## Phe-C4:0

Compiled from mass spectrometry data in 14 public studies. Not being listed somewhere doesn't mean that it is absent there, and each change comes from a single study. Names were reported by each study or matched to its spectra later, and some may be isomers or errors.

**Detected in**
- feces (Homo sapiens)  2 studies
- cultured cells (Bacillus)  1 study
- cultured cells (Bacteroides thetaiotaomicron)  1 study
- cultured cells (Epicoccum nigrum)  1 study
- skin (Homo sapiens)  1 study
- cultured cells (Lacticaseibacillus casei)  1 study
- feces (Mus musculus)  1 study
- cultured cells (Pseudomonas fluorescens)  1 study
- cultured cells (Streptomyces coelicolor)  1 study

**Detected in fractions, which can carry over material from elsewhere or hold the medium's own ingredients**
- cultured cells, culture medium (Staphylococcus aureus)  2 studies
- cultured cells, culture medium (Bacteroides eggerthii)  1 study
- cultured cells, culture medium (Cutibacterium acnes)  1 study
- cultured cells, culture medium (Lactobacillus crispatus)  1 study